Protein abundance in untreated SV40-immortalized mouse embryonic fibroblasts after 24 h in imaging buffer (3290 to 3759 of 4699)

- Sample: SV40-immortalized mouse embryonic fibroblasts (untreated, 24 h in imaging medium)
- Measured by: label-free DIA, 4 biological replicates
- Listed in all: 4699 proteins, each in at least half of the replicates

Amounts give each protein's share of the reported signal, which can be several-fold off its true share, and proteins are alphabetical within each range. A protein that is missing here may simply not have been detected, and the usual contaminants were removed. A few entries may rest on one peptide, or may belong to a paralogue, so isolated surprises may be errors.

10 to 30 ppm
- Multidrug resistance-associated protein 1 (Abcc1)
- sn-1-specific diacylglycerol lipase ABHD11 (Abhd11)
- Putative protein-lysine deacylase ABHD14B (Abhd14b)
- Alpha/beta hydrolase domain-containing protein 17B (Abhd17b)
- (Lyso)-N-acylphosphatidylethanolamine lipase (Abhd4)
- BRISC complex subunit Abraxas 2 (Abraxas2)
- Activator of basal transcription 1 (Abt1)
- Acyl-CoA-binding domain-containing protein 6 (Acbd6)
- Acylphosphatase-2 (Acyp2)
- Disintegrin and metalloproteinase domain-containing protein 17 (Adam17)
- Gamma-adducin (Add3)
- Activity-dependent neuroprotector homeobox protein (Adnp)
- ADP-ribosylhydrolase ARH3 (Adprs)
- Mitochondrial inner membrane m-AAA protease component AFG3L1 (Afg3l1)
- Arf-GAP domain and FG repeat-containing protein 2 (Agfg2)
- Type-1 angiotensin II receptor-associated protein (Agtrap)
- Activator of 90 kDa heat shock protein ATPase homolog 2 (Ahsa2)
- Axin interactor, dorsalization-associated protein (Aida)
- A-kinase anchor protein 8-like (Akap8l)
- Dol-P-Glc:Glc(2)Man(9)GlcNAc(2)-PP-Dol alpha-1,2-glucosyltransferase (Alg10b)
- GDP-Man:Man(3)GlcNAc(2)-PP-Dol alpha-1,2-mannosyltransferase (Alg11)
- Alpha-1,3/1,6-mannosyltransferase ALG2 (Alg2)
- Anaphase-promoting complex subunit 2 (Anapc2)
- Mineralization regulator ANKH (Ankh)
- Amyloid-beta precursor protein (App)
- Brefeldin A-inhibited guanine nucleotide-exchange protein 1 (Arfgef1)
- Rho GTPase-activating protein 22 (Arhgap22)
- Armadillo repeat-containing protein 10 (Armc10)
- Armadillo repeat-containing protein 2 (Armc2)
- Histone chaperone ASF1A (Asf1a)
- Arginyl-tRNA--protein transferase 1 (Ate1)
- Atlastin-2 (Atl2)
- Phospholipid-transporting ATPase 11C (Atp11c)
- ATP synthase F(0) complex subunit C2, mitochondrial (Atp5mc2/Atp5mc3/Atp5mc1)
- Serine/threonine-protein kinase ATR (Atr)
- Lipid droplet-regulating VLDL assembly factor AUP1 (Aup1)
- BAG family molecular chaperone regulator 4 (Bag4)
- BAG family molecular chaperone regulator 5 (Bag5)
- Branched-chain alpha-ketoacid dehydrogenase kinase (Bckdk)
- Bcl-2-like protein 13 (Bcl2l13)
- Mitochondrial chaperone BCS1 (Bcs1l)
- BET1 homolog (Bet1)
- Protein bicaudal D homolog 2 (Bicd2)
- Flavin reductase (NADPH) (Blvrb)
- BCL2/adenovirus E1B 19 kDa protein-interacting protein 2 (Bnip2)
- Serine hydrolase BPHL (Bphl)
- Lys-63-specific deubiquitinase BRCC36 (Brcc3)
- Bromodomain-containing protein 2 (Brd2)
- Protein BRICK1 (Brk1)
- Bone marrow stromal antigen 2 (Bst2)
- Adenylyl cyclase-associated protein 2 (Cap2)
- Caspase-8 (Casp8)
- Coiled-coil and C2 domain-containing protein 1A (Cc2d1a)
- Coiled-coil domain-containing protein 167 (Ccdc167)
- Coiled-coil domain-containing protein 6 (Ccdc6)
- G2/mitotic-specific cyclin-B1 (Ccnb1)
- Hematopoietic progenitor cell antigen CD34 (Cd34)
- Anaphase-promoting complex subunit CDC26 (Cdc26)
- Cyclin-dependent kinase 12 (Cdk12)
- Cyclin-dependent kinase 2-associated protein 1 (Cdk2ap1/Cdk2ap2)
- Cyclin-dependent kinase inhibitor 1B (Cdkn1b)
- CDKN2AIP N-terminal-like protein (Cdkn2aipnl)
- Phosphatidate cytidylyltransferase 2 (Cds2)
- CCAAT/enhancer-binding protein beta (Cebpb)
- Centromere protein V (Cenpv)
- Centrosomal protein 43 (Cep43)
- Cilia- and flagella-associated protein 91 (Cfap91)
- Choline kinase alpha (Chka)
- Rab proteins geranylgeranyltransferase component A 1 (Chm)
- Chromosome transmission fidelity protein 8 homolog (Chtf8)
- Cytosolic iron-sulfur assembly component 2B (Ciao2b)
- H(+)/Cl(-) exchange transporter 7 (Clcn7)
- Metal transporter CNNM4 (Cnnm4)
- Cytochrome c oxidase assembly factor 7 (Coa7)
- Conserved oligomeric Golgi complex subunit 3 (Cog3)
- Conserved oligomeric Golgi complex subunit 4 (Cog4)
- Collagen alpha-1(V) chain (Col5a1)
- Collagen alpha-5(VI) chain (Col6a5)
- COMM domain-containing protein 4 (Commd4)
- COMM domain-containing protein 5 (Commd5)
- COMM domain-containing protein 6 (Commd6)
- COMM domain-containing protein 7 (Commd7)
- Coordinator of PRMT5 and differentiation stimulator (Coprs)
- Ubiquinone biosynthesis protein COQ9, mitochondrial (Coq9)
- Coactosin-like protein (Cotl1)
- Carnitine O-acetyltransferase (Crat)
- Peroxisomal carnitine O-octanoyltransferase (Crot)
- CREB-regulated transcription coactivator 2 (Crtc2)
- Quinone oxidoreductase-like protein 1 (Cryzl1)
- Cystathionine gamma-lyase (Cth)
- CTTNBP2 N-terminal-like protein (Cttnbp2nl)
- Protein CASP (Cux1)
- Leydig cell tumor 10 kDa protein homolog (D8Ertd738e)
- Death domain-associated protein 6 (Daxx)
- Dynactin subunit 6 (Dctn6)
- ATP-dependent RNA helicase DDX24 (Ddx24)
- ATP-dependent DNA helicase DDX31 (Ddx31)
- ATP-dependent RNA helicase DDX51 (Ddx51)
- Deubiquitinase DESI2 (Desi2)
- Protein diaphanous homolog 3 (Diaph3)
- Disks large homolog 3 (Dlg3)
- Dedicator of cytokinesis protein 11 (Dock11)
- Docking protein 1 (Dok1)
- Diphthine methyl ester synthase (Dph5)
- Protein C-mannosyl-transferase DPY19L1 (Dpy19l1)
- Sister chromatid cohesion protein DCC1 (DSCC1)
- D-aminoacyl-tRNA deacylase 2 (Dtd2)
- Delta(3,5)-Delta(2,4)-dienoyl-CoA isomerase, mitochondrial (Ech1)
- Protein ECT2 (Ect2)
- Selenocysteine-specific elongation factor (Eefsec)
- EH domain-binding protein 1-like protein 1 (Ehbp1l1)
- EARP and GARP complex-interacting protein 1 (Eipr1)
- Very long chain fatty acid elongase 1 (Elovl1)
- Very long chain fatty acid elongase 4 (Elovl4)
- Elongator complex protein 6 (Elp6)
- Histone acetyltransferase p300 (Ep300)
- ELKS/Rab6-interacting/CAST family member 1 (Erc1)
- Endoplasmic reticulum-Golgi intermediate compartment protein 2 (Ergic2)
- Transcription factor ETV6 (Etv6)
- Exocyst complex component 2 (Exoc2)
- Exocyst complex component 4 (Exoc4)
- Exocyst complex component 6B (Exoc6b)
- Exocyst complex component 8 (Exoc8)
- Exosome complex component CSL4 (Exosc1)
- Exosome complex component RRP46 (Exosc5)
- Exosome complex exonuclease RRP42 (Exosc7)
- Exostosin-like 2 (Extl2)
- Protein FAM220A (Fam220a)
- Protein FAM32A (Fam32a)
- Protein FAM91A1 (Fam91a1)
- FERM, ARHGEF and pleckstrin domain-containing protein 2 (Farp2)
- F-box only protein 30 (Fbxo30)
- F-box only protein 6 (Fbxo6)
- Fasciculation and elongation protein zeta-2 (Fez2)
- Filamin A-interacting protein 1-like (Filip1l)
- Acyl-coenzyme A diphosphatase FITM2 (Fitm2)
- Formin-binding protein 1 (Fnbp1)
- Formin-binding protein 4 (Fnbp4)
- Fos-related antigen 2 (Fosl2)
- Ferritin light chain 1 (Ftl1)
- GA-binding protein subunit beta-2 (Gabpb2)
- Guanidinoacetate N-methyltransferase (Gamt)
- Gem-associated protein 5 (Gemin5)
- Guided entry of tail-anchored proteins factor 1 (Get1)
- Gamma-glutamylaminecyclotransferase (Ggact)
- PDZ domain-containing protein GIPC1 (Gipc1)
- Alpha-galactosidase A (Gla)
- Glutamine synthetase (Glul)
- Guanine nucleotide-binding protein subunit alpha-13 (Gna13)
- Nucleolar GTP-binding protein 2 (Gnl2)
- Golgin subfamily A member 3 (Golga3)
- Golgi phosphoprotein 3 (Golph3)
- Golgi SNAP receptor complex member 1 (Gosr1)
- Glypican-4 (Gpc4)
- Glycerol-3-phosphate dehydrogenase 1-like protein (Gpd1l)
- Gremlin-1 (Grem1)
- Metabotropic glutamate receptor 1 (Grm1)
- Glycophorin-C (Gypc)
- Testis-specific H1 histone (H1-7)
- Hydroxyacylglutathione hydrolase, mitochondrial (Hagh)
- HAUS augmin-like complex subunit 8 (Haus8)
- HBS1-like protein (Hbs1l)
- HEAT repeat-containing protein 5A (Heatr5a)
- E3 ubiquitin-protein ligase HECTD3 (Hectd3)
- Protein HEXIM1 (Hexim1)
- Porphobilinogen deaminase (Hmbs)
- Hydroxymethylglutaryl-CoA lyase, mitochondrial (Hmgcl)
- Homeobox protein Hox-A4 (Hoxa4)
- Estradiol 17-beta-dehydrogenase 11 (Hsd17b11)
- 3-keto-steroid reductase/17-beta-hydroxysteroid dehydrogenase 7 (Hsd17b7)
- IgE-binding protein (Iap)
- Immediate early response 3-interacting protein 1 (Ier3ip1)
- Gamma-interferon-inducible lysosomal thiol reductase (Ifi30)
- Intraflagellar transport protein 22 homolog (Ift22)
- NF-kappa-B essential modulator (Ikbkg)
- Interleukin-1 receptor-like 1 (Il1rl1)
- Integrator complex subunit 1 (Ints1)
- Integrator complex subunit 10 (Ints10)
- Integrator complex subunit 11 (Ints11)
- Integrator complex subunit 7 (Ints7)
- Iron-sulfur cluster assembly 2 homolog, mitochondrial (Isca2)
- Integrin beta-5 (Itgb5)
- Junction plakoglobin (Jup)
- Intermediate conductance calcium-activated potassium channel protein 4 (Kcnn4)
- ER lumen protein-retaining receptor 1 (Kdelr1)
- Lysine-specific demethylase 2A (Kdm2a)
- Kinesin-like protein KIF15 (Kif15)
- Kinesin-like protein KIF1B (Kif1b)
- Kinesin-like protein KIF20A (Kif20a)
- Kin of IRRE-like protein 1 (Kirrel1)
- Serine/threonine-protein kinase LATS1 (Lats1)
- Inner nuclear membrane protein Man1 (Lemd3)
- Protein LLP homolog (Llph)
- Lysophosphatidylcholine acyltransferase 2 (Lpcat2)
- Leucine-rich repeats and immunoglobulin-like domains protein 3 (Lrig3)
- Protein LSM14 homolog B (Lsm14b)
- LYR motif-containing protein 4 (Lyrm4)
- Lysozyme C-1 (Lyz1)
- E3 ubiquitin-protein transferase MAEA (Maea)
- Melanoma-associated antigen D1 (Maged1)
- m-AAA protease-interacting protein 1, mitochondrial (Maip1)
- Mannosyl-oligosaccharide 1,2-alpha-mannosidase IB (Man1a2)
- Lysosomal alpha-mannosidase (Man2b1)
- Microtubule-associated protein 1A (Map1a)
- Mitogen-activated protein kinase 8 (Mapk8)
- Mitogen-activated protein kinase 9 (Mapk9)
- E3 ubiquitin-protein ligase MARCHF5 (Marchf5)
- Mapk-regulated corepressor-interacting protein 1 (Mcrip1)
- Calcium uniporter regulatory subunit MCUb, mitochondrial (Mcub)
- E3 ubiquitin-protein ligase Mdm2 (Mdm2)
- Chromatin modification-related protein MEAF6 (Meaf6)
- Mediator of RNA polymerase II transcription subunit 17 (Med17)
- Mediator of RNA polymerase II transcription subunit 23 (Med23)
- Mediator of RNA polymerase II transcription subunit 24 (Med24)
- Mediator of RNA polymerase II transcription subunit 4 (Med4)
- tRNA (guanine-N(7)-)-methyltransferase (Mettl1)
- Lysosomal dipeptide transporter MFSD1 (Mfsd1)
- Alpha-1,3-mannosyl-glycoprotein 2-beta-N-acetylglucosaminyltransferase (Mgat1)
- MICOS complex subunit MIC13 (Micos13)
- Calcium uptake protein 2, mitochondrial (Micu2)
- Multiple inositol polyphosphate phosphatase 1 (Minpp1)
- Mixed lineage kinase domain-like protein (Mlkl)
- Meiosis-specific nuclear structural protein 1 (Mns1)
- Mortality factor 4-like protein 1 (Morf4l1)
- Mitochondrial pyruvate carrier 1 (Mpc1)
- Mitochondrial inner membrane protein Mpv17 (Mpv17)
- MRG/MORF4L-binding protein (Mrgbp)
- Large ribosomal subunit protein bL19m (Mrpl19)
- Large ribosomal subunit protein uL2m (Mrpl2)
- Large ribosomal subunit protein bL32m (Mrpl32)
- Large ribosomal subunit protein mL38 (Mrpl38)
- Large ribosomal subunit protein uL4m (Mrpl4)
- Large ribosomal subunit protein mL48 (Mrpl48)
- Large ribosomal subunit protein mL54 (Mrpl54)
- Large ribosomal subunit protein mL55 (Mrpl55)
- Large ribosomal subunit protein mL66 (Mrps18a)
- Small ribosomal subunit protein mS31 (Mrps31)
- Metallothionein-1 (Mt1)
- NADH-ubiquinone oxidoreductase chain 5 (Mtnd5)
- Mevalonate kinase (Mvk)
- N-alpha-acetyltransferase 40 (Naa40)
- NAD kinase 2, mitochondrial (Nadk2)
- N-acylneuraminate-9-phosphatase (Nanp)
- Gamma-soluble NSF attachment protein (Napg)
- Condensin-2 complex subunit H2 (Ncaph2)
- Nuclear receptor corepressor 1 (Ncor1)
- Complex I intermediate-associated protein 30, mitochondrial (Ndufaf1)
- NADH dehydrogenase [ubiquinone] 1 beta subcomplex subunit 1 (Ndufb1)
- Negative elongation factor A (Nelfa)
- Nucleolus and neural progenitor protein (Nepro)
- Nuclear transcription factor Y subunit alpha (Nfya)
- Nidogen-1 (Nid1)
- Nischarin (Nisch)
- Nucleoside diphosphate kinase homolog 7 (Nme7)
- Nitric oxide-associated protein 1 (Noa1)
- Ribosome biogenesis protein NSA2 homolog (Nsa2)
- Non-structural maintenance of chromosomes element 1 homolog (Nsmce1)
- NEDD8 ultimate buster 1 (Nub1)
- NudC domain-containing protein 3 (Nudcd3)
- NTF2-related export protein 1 (Nxt1)
- Obscurin-like protein 1 (Obsl1)
- ORM1-like protein 1 (Ormdl1/Ormdl2)
- OTU domain-containing protein 7B (Otud7b)
- Polyadenylate-binding protein-interacting protein 2B (Paip2b)
- 4'-phosphopantetheine phosphatase (Pank4)
- Beta-parvin (Parvb)
- Protein PAT1 homolog 1 (Patl1)
- Pre-B-cell leukemia transcription factor 1 (Pbx1)
- Pterin-4-alpha-carbinolamine dehydratase 2 (Pcbd2)
- Poly(rC)-binding protein 4 (Pcbp4)
- PCNA-associated factor (Pclaf)
- Prenylcysteine oxidase 1 (Pcyox1)
- Inactive tyrosine-protein kinase PEAK1 (Peak1)
- CDP-diacylglycerol--glycerol-3-phosphate 3-phosphatidyltransferase, mitochondrial (Pgs1)
- Piezo-type mechanosensitive ion channel component 1 (Piezo1)
- GPI-anchor transamidase component PIGU (Pigu)
- Phosphatidylinositol 5-phosphate 4-kinase type-2 beta (Pip4k2b)
- Phosphatidylinositol 5-phosphate 4-kinase type-2 gamma (Pip4k2c)
- PITH domain-containing protein 1 (Pithd1)
- Serine/threonine-protein kinase N1 (Pkn1)
- Arginine/serine-rich protein PNISR (Pnisr)
- RNA-binding protein PNO1 (Pno1)
- DNA polymerase beta (Polb)
- DNA polymerase delta catalytic subunit (Pold1)
- DNA-directed RNA polymerase I subunit RPA2 (Polr1b)
- DNA-directed RNA polymerase I subunit RPA49 (Polr1e)
- DNA-directed RNA polymerase I subunit RPA34 (Polr1g)
- DNA-directed RNA polymerase II subunit RPB11 (Polr2j)
- Peptidyl-prolyl cis-trans isomerase F, mitochondrial (Ppif)
- Protein phosphatase 1A (Ppm1a)
- Protoporphyrinogen oxidase (Ppox)
- Serine/threonine-protein phosphatase 4 regulatory subunit 3B (Ppp4r3b)
- Protein kinase C iota type (Prkci)
- Interferon-inducible double-stranded RNA-dependent protein kinase activator A (Prkra)
- Proteasome activator complex subunit 4 (Psme4)
- Proteasome inhibitor PI31 subunit (Psmf1)
- Proteasome assembly chaperone 1 (Psmg1)
- Proteasome assembly chaperone 3 (Psmg3)
- Prostaglandin G/H synthase 2 (Ptgs2)
- Phosphatidylglycerophosphatase and protein-tyrosine phosphatase 1 (Ptpmt1)
- Pumilio homolog 2 (Pum2)
- UPF0461 protein C5orf24 homolog (Q80X32)
- UPF0690 protein C1orf52 homolog (Q9CWU4)
- Ras-related protein Rab-24 (Rab24)
- Ras-related protein Rab-39B (Rab39b)
- Rab3 GTPase-activating protein catalytic subunit (Rab3gap1)
- Ras-related protein Rab-4B (Rab4b)
- Ras-related protein Rab-8B (Rab8b)
- Rab9 effector protein with kelch motifs (Rabepk)
- Geranylgeranyl transferase type-2 subunit beta (Rabggtb)
- RAD51-associated protein 1 (Rad51ap1)
- Ran-binding protein 10 (Ranbp10)
- Ras GTPase-activating protein 4 (Rasa4)
- E3 ubiquitin-protein ligase RBBP6 (Rbbp6)
- Putative RNA-binding protein 15B (Rbm15b)
- RNA-binding protein 38 (Rbm38)
- REST corepressor 1 (Rcor1)
- RNA exonuclease 4 (Rexo4)
- Riboflavin kinase (Rfk)
- Rapamycin-insensitive companion of mTOR (Rictor)
- 2-iminobutanoate/2-iminopropanoate deaminase (Rida)
- Ras and Rab interactor 1 (Rin1)
- Receptor-interacting serine/threonine-protein kinase 1 (Ripk1)
- Rho family-interacting cell polarization regulator 1 (Ripor1)
- Regulator of microtubule dynamics protein 3 (Rmdn3)
- Ribonuclease P protein subunit p40 (Rpp40)
- Regulation of nuclear pre-mRNA domain-containing protein 1A (Rprd1a)
- Regulation of nuclear pre-mRNA domain-containing protein 2 (Rprd2)
- Ribosomal protein S6 kinase alpha-4 (Rps6ka4)
- Ribosomal protein S6 kinase beta-1 (Rps6kb1)
- Ribonucleoside-diphosphate reductase subunit M2 (Rrm2)
- Serine/Arginine-related protein 53 (Rsrc1)
- RUN and FYVE domain-containing protein 1 (Rufy1)
- Protein SAAL1 (Saal1)
- Protein strawberry notch homolog 1 (Sbno1)
- Secretory carrier-associated membrane protein 2 (Scamp2)
- Scavenger receptor class B member 1 (Scarb1)
- Protein SDA1 homolog (Sdad1)
- Syndecan-1 (Sdc1)
- 45 kDa calcium-binding protein (Sdf4)
- Succinate dehydrogenase assembly factor 2, mitochondrial (Sdhaf2)
- Septin-5 (Septin5)
- Septin-6 (Septin6)
- Septin-8 (Septin8)
- Splicing factor, suppressor of white-apricot homolog (Sfswap)
- SKA complex subunit 1 (Ska1)
- Probable proton-coupled zinc antiporter SLC30A4 (Slc30a4)
- Acetyl-coenzyme A transporter 1 (Slc33a1)
- Anion exchange protein 2 (Slc4a2)
- Sodium bicarbonate cotransporter 3 (Slc4a7)
- Probable RNA polymerase II nuclear localization protein SLC7A6OS (Slc7a6os)
- Pre-mRNA-splicing factor SLU7 (Slu7)
- Mothers against decapentaplegic homolog 3 (Smad3)
- Stromal membrane-associated protein 2 (Smap2)
- SWI/SNF-related matrix-associated actin-dependent regulator of chromatin subfamily A containing DEAD/H box 1 (Smarcad1)
- Structural maintenance of chromosomes protein 5 (Smc5)
- Small integral membrane protein 12 (Smim12)
- Survival motor neuron protein (Smn1)
- Histone-lysine N-methyltransferase SMYD3 (Smyd3)
- Synaptosomal-associated protein 29 (Snap29)
- Vacuolar-sorting protein SNF8 (Snf8)
- Sorting nexin-18 (Snx18)
- Sorting nexin-30 (Snx30)
- Spastin (Spast)
- Serine palmitoyltransferase 2 (Sptlc2)
- Steroid receptor RNA activator 1 (Sra1)
- SLIT-ROBO Rho GTPase-activating protein 2 (Srgap2)
- Sushi repeat-containing protein SRPX2 (Srpx2)
- Signal-transducing adaptor protein 2 (Stap2)
- Signal transducer and transcription activator 6 (Stat6)
- Double-stranded RNA-binding protein Staufen homolog 1 (Stau1)
- Serine/threonine-protein kinase 3 (Stk3)
- STE20/SPS1-related proline-alanine-rich protein kinase (Stk39)
- CST complex subunit STN1 (Stn1)
- Syntaxin-16 (Stx16)
- Succinate--CoA ligase [GDP-forming] subunit beta, mitochondrial (Suclg2)
- Transcription elongation factor SPT4-A (Supt4h1a/Supt4h1b)
- ATP-dependent RNA helicase SUPV3L1, mitochondrial (Supv3l1)
- Polycomb protein Suz12 (Suz12)
- Nesprin-1 (Syne1)
- Nesprin-2 (Syne2)
- Transforming acidic coiled-coil-containing protein 1 (Tacc1)
- Transcription initiation factor TFIID subunit 9B (Taf9b/Taf9)
- Tapasin (Tapbp)
- Tubulin-specific chaperone D (Tbcd)
- Tubulin-specific chaperone cofactor E-like protein (Tbcel)
- Serine/threonine-protein kinase TBK1 (Tbk1)
- TATA box-binding protein-like 1 (Tbpl1)
- Transcription factor 12 (Tcf12)
- Tudor and KH domain-containing protein (Tdrkh)
- Transcriptional enhancer factor TEF-1 (Tead1)
- Tuftelin-interacting protein 11 (Tfip11)
- tRNA (guanine(6)-N(2))-methyltransferase THUMP3 (Thumpd3)
- Fructose-2,6-bisphosphatase TIGAR (Tigar)
- Protein timeless homolog (Timeless)
- Mitochondrial import inner membrane translocase subunit Tim10 (Timm10)
- Mitochondrial import inner membrane translocase subunit Tim9 (Timm9)
- Metalloproteinase inhibitor 2 (Timp2)
- TIMELESS-interacting protein (Tipin)
- Tight junction-associated protein 1 (Tjap1)
- Transmembrane protein 209 (Tmem209)
- Tropomodulin-2 (Tmod2)
- Transmembrane protease serine 11G (Tmprss11g)
- Target of EGR1 protein 1 (Toe1)
- Mitochondrial import receptor subunit TOM6 homolog (Tomm6)
- Torsin-2A (Tor2a)
- TP53-binding protein 1 (Tp53bp1)
- EKC/KEOPS complex subunit Tprkb (Tprkb)
- Tumor necrosis factor receptor type 1-associated DEATH domain protein (Tradd)
- Trafficking protein particle complex subunit 2 (Trappc2)
- E3 ubiquitin-protein ligase TRIM33 (Trim33)
- TRIO and F-actin-binding protein (Triobp)
- tRNA methyltransferase 10 homolog A (Trmt10a)
- tRNA (guanine(10)-N(2))-methyltransferase TRMT11 (Trmt11)
- tRNA (guanine(27)-N(2))-dimethyltransferase (Trmt1l)
- tRNA (adenine(58)-N(1))-methyltransferase non-catalytic subunit TRM6 (Trmt6)
- TSC22 domain family protein 4 (Tsc22d4)
- tRNA-splicing endonuclease subunit Sen34 (Tsen34)
- Tetratricopeptide repeat protein 4 (Ttc4)
- Tetratricopeptide repeat protein 9C (Ttc9c)
- Dual specificity protein kinase TTK (Ttk)
- Tubulin alpha chain-like 3 (Tubal3)
- Twisted gastrulation protein homolog 1 (Twsg1)
- Ubiquitin-associated domain-containing protein 2 (Ubac2)
- Ubiquitin-conjugating enzyme E2 B (Ube2b)
- Ubiquitin-conjugating enzyme E2 H (Ube2h)
- Upstream-binding protein 1 (Ubp1)
- Ubiquitin domain-containing protein 1 (Ubtd1)
- UBX domain-containing protein 6 (Ubxn6)
- Uridine-cytidine kinase 1 (Uck1)
- Ufm1-specific protease 2 (Ufsp2)
- Protein unc-45 homolog A (Unc45a)
- Ubiquinol-cytochrome c reductase complex assembly factor 1 (Uqcc1)
- Ubiquinol-cytochrome c reductase complex assembly factor 2 (Uqcc2)
- Unconventional prefoldin RPB5 interactor (Uri1)
- Vesicle transport protein USE1 (Use1)
- Upstream stimulatory factor 2 (Usf2)
- Ubiquitin carboxyl-terminal hydrolase 47 (Usp47)
- Vesicle-associated membrane protein 4 (Vamp4)
- Deubiquitinating protein VCPIP1 (Vcpip1)
- Protein virilizer homolog (Virma)
- Vacuolar ATPase assembly protein VMA22 (Vma22)
- Intermembrane lipid transfer protein VPS13C (Vps13c)
- Vacuolar protein sorting-associated protein 33A (Vps33a)
- Vacuolar protein-sorting-associated protein 36 (Vps36)
- Syndetin (Vps50)
- Vacuolar protein sorting-associated protein 72 homolog (Vps72)
- Vesicle transport through interaction with t-SNAREs homolog 1B (Vti1b)
- von Willebrand factor A domain-containing protein 5A (Vwa5a)
- Wings apart-like protein homolog (Wapl)
- WD repeat-containing protein 48 (Wdr48)
- WD repeat-containing protein 74 (Wdr74)
- Serine/threonine-protein kinase WNK1 (Wnk1)
- Pre-mRNA-splicing regulator WTAP (Wtap)
- DNA repair protein XRCC1 (Xrcc1)
- X-ray repair cross-complementing protein 6 (Xrcc6)
- Protein YIPF3 (Yipf3)
- Splicing factor YJU2 (Yju2)
- YLP motif-containing protein 1 (Ylpm1)
- Transcriptional repressor protein YY1 (Yy1)
- Protein archease (Zbtb8os)
- Zinc finger CCCH domain-containing protein 13 (Zc3h13)
- Zinc finger CCCH domain-containing protein 14 (Zc3h14)
- Zinc finger CCCH domain-containing protein 4 (Zc3h4)
- Zinc finger protein 280C (Znf280c)
- Zinc finger protein 346 (Znf346)
- Box C/D snoRNA protein 1 (Znhit6)
- Zinc finger SWIM domain-containing protein 8 (Zswim8)
- Protein zwilch homolog (Zwilch)
- Protein zyg-11 homolog B (Zyg11b)